Title: ABC Transporter family (abt-4) in Caenorhabditis elegans

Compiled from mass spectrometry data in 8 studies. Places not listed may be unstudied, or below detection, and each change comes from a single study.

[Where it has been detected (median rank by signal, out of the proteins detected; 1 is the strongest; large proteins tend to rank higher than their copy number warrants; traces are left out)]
- intestine — #590 of 2100 (1 study)
- young adult — #2500 of 5200 (2 studies, 2300 to 2800)
- whole animal — #3100 of 6000 (1 study)
- whole organism — #2600 of 3800 (1 study)

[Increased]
- tif-1A RNAi vs control RNAi at adult day 12, in whole adult Caenorhabditis elegans worms fed E. coli HT115: 1.7-fold (n=5)

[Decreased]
- 200 µg/mL silica nanoparticles vs water mock control, in whole 4-day-old adult Caenorhabditis elegans EG1285 unc-47p::GFP GABAergic reporter worms: 1.6-fold (n=6)

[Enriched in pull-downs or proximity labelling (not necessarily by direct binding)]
- SUTU-7::TurboID pull-down vs SEC-61.B TurboID control, in streptavidin pull-downs of biotinylated proteins from whole L4/young adult Caenorhabditis elegans MP3 strain: 3.3-fold (n=3)
- SUTU-7::TurboID pull-down in maco-1 mutant vs SEC-61.B TurboID control, in streptavidin pull-downs of biotinylated proteins from whole L4/young adult Caenorhabditis elegans MP3 strain: 3.7-fold (n=3)

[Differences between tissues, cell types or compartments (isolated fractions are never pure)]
- gonad vs intestine, single-worm tissue, in Caenorhabditis elegans: quantified only in intestine, 1 worm (n=6)
- gonad vs intestine, tissue pooled from five worms, in Caenorhabditis elegans: quantified only in intestine, 5 worms (n=4)